# NOP12 (Nucleolar protein 12), Saccharomyces cerevisiae [Q08208]

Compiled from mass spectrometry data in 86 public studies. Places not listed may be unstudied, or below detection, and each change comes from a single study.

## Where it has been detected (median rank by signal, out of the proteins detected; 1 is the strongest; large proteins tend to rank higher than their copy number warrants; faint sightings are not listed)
• cultured cells; rank 810 of 3200 (74 studies, middle half 660 to 1200)
• meiotic cells; rank 1400 of 2600 (1 study)
• colonies; rank 1400 of 2500 (1 study)

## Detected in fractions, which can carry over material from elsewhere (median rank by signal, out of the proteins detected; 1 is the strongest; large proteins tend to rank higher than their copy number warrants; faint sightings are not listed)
• cultured cells, chromatin; rank 110 of 4300 (2 studies, 58 to 170)
• cultured cells, nucleus; rank 170 of 3400 (1 study)
• cultured cells, pellet fraction (high molecular weight complexes); rank 120 of 830 (1 study)
• cultured cells, 78,000 g pellet; rank 250 of 2800 (1 study)
• cultured cells, crude membranes; rank 300 of 3500 (1 study)
• cultured cells, 24,000 g pellet; rank 300 of 3400 (1 study)
• cultured cells, ribosomes; rank 260 of 1900 (1 study)
• cultured cells, 12,000 g pellet; rank 390 of 3600 (1 study)
• cultured cells, size-exclusion fraction 5 (high molecular weight); rank 170 of 610 (1 study)
• cultured cells, insoluble fraction; rank 440 of 3000 (2 studies, 380 to 500)
• cultured cells, ER membranes, Rtn1 immunoisolation; rank 380 of 1600 (1 study)
• cultured cells, soluble fraction; rank 530 of 2700 (1 study)
• cultured cells, 6,000 g pellet; rank 680 of 4000 (1 study)
• cultured cells, mitochondria; rank 580 of 3000 (1 study)
• cultured cells, carbonate-washed membranes; rank 580 of 2900 (1 study)
• cultured cells, 1,000 g pellet; rank 750 of 3900 (1 study)
• cultured cells, cytosol; rank 740 of 2600 (1 study)
• cultured cells, 3,000 g pellet; rank 990 of 3900 (1 study)

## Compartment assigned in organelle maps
• nucleus; yeast cells

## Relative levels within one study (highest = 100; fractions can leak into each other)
• fractions of cultured cells: ER membranes, Rtn1 immunoisolation 100, crude membranes 74, whole 53, carbonate-washed membranes 44
• fractions of cultured cells: 100 kDa filter retentate 100, 30 kDa filter retentate 77, 50 kDa filter retentate 49
• fractions of cultured cells: 78,000 g pellet 100, 24,000 g pellet 91, 12,000 g pellet 67, 6,000 g pellet 48, down to cytosol 26

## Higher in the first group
• Saccharomyces cerevisiae cells | 30 min recovery vs YPE growth, wild type | 1.6× (n=3)
• Saccharomyces cerevisiae cells | 2 h recovery vs YPE growth, wild type | 2.1× (n=3)
• high-speed sedimentation fractions of cross-linked lysate of Saccharomyces cerevisiae cells expressing Myc-tagged Tpk3 | heat stress (39 C) vs unstressed, supernatant fraction | 1.7× (n=3)

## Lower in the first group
• wild-type Saccharomyces cerevisiae cells grown in SCD medium | tunicamycin (4 h) vs untreated | 2× (n=4)
• wild-type Saccharomyces cerevisiae cells grown in SCD medium | tunicamycin (4 h) vs untreated, in rpn4 deletion cells | 1.6× (n=4)
• soluble fraction of Saccharomyces cerevisiae cultures | 46 °C for 30 min vs 25 °C | 2.6× (n=3)
• Saccharomyces cerevisiae cells grown in synthetic complete glucose medium | ups1Δ vs wild type | 2× (n=4)
• chromatin fraction of alpha-factor G1-arrested Saccharomyces cerevisiae cells | Zeocin vs untreated, in wild-type cells | 2× (n=3)
• Saccharomyces cerevisiae cells | 42 °C for 60 min vs 25 °C, Hsf1-depleted Msn2/4-deleted cells | 1.9× (n=3)
• Saccharomyces cerevisiae cells | 37 °C for 60 min vs 25 °C, Hsf1-depleted Msn2/4-deleted cells | 1.8× (n=3)
• Saccharomyces cerevisiae cells | Hsf1 depletion with Msn2/Msn4 deletion vs wild type, at 37 °C for 60 min | 1.7× (n=3)
• diploid SK1 budding yeast cells | 5 h vs 0 h in sporulation medium | 1.6× (n=3)
• whole-cell homogenate of Saccharomyces cerevisiae (strain SSY122) cells grown in SCD medium | 8 mM DTT (2 h) vs untreated | 1.7× (n=3)
• whole-cell homogenate of Saccharomyces cerevisiae (strain SSY122) cells grown in SCD medium | 2 ug/ml tunicamycin (3 h) vs untreated | 1.8× (n=3)
• Saccharomyces cerevisiae cells | ethanol vs glucose as carbon source, wild type | 2× (n=4)

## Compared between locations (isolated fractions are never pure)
• high-speed sedimentation fractions of cross-linked lysate of Saccharomyces cerevisiae cells expressing Myc-tagged Tpk3 | pellet vs supernatant fraction, unstressed | 44× higher (n=3)
• Saccharomyces cerevisiae cells expressing Elo3 bait grown in SCD complete medium | Elo3-isolated ER membranes vs whole cell lysate | 2.8× lower (n=3)
• Saccharomyces cerevisiae cells expressing Rtn1 bait grown in SCD complete medium | Rtn1-isolated ER membranes vs whole cell lysate | 4× lower (n=3)

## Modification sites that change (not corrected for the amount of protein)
• S126 phosphorylation (Q08208): Saccharomyces cerevisiae cells grown in synthetic dextrose complete medium | rapamycin for 1 h vs untreated, in npr1 deletion cells | 2.7× lower (n=3)
• S126 phosphorylation (Q08208): Saccharomyces cerevisiae wild-type cells grown in synthetic dextrose complete medium | nitrogen starvation vs exponential growth, wild type | 1.7× higher (n=6)
• S184 phosphorylation (Q08208): Saccharomyces cerevisiae cells grown in SD medium | 8 days of starvation vs exponential growth, both untreated | 5.7× lower (n=3)
• S184 phosphorylation (Q08208): Saccharomyces cerevisiae BY4741 cells | starvation vs exponential growth | 2.7× lower (n=2)
• S20 phosphorylation (Q08208): Saccharomyces cerevisiae wild-type cells grown in synthetic dextrose complete medium | nitrogen starvation vs exponential growth, wild type | 1.8× lower (n=6)
• S212 phosphorylation (Q08208): Saccharomyces cerevisiae cells grown in synthetic dextrose complete medium | rapamycin for 1 h vs untreated, in npr1 deletion cells | 1.5× lower (n=3)
• S70 phosphorylation (Q08208): Saccharomyces cerevisiae BY4741 cells | starvation vs exponential growth | 1.8× higher (n=2)
• T74 phosphorylation (Q08208): Saccharomyces cerevisiae wild-type cells grown in synthetic dextrose complete medium | nitrogen starvation vs exponential growth, wild type | 3.4× lower (n=6)